## PF3D7_1360400 – Uncharacterized protein, Plasmodium falciparum

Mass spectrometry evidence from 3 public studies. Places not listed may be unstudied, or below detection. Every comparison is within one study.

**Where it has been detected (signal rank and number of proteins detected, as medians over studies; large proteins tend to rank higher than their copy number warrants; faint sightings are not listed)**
gametocytes | no. 1600 of 4300 (1 study)
cultured cells | no. 2000 of 3800 (2 studies, 1700 to 2200)
asexual blood stage (Plasmodium falciparum with Homo sapiens) | no. 2600 of 5900 (1 study)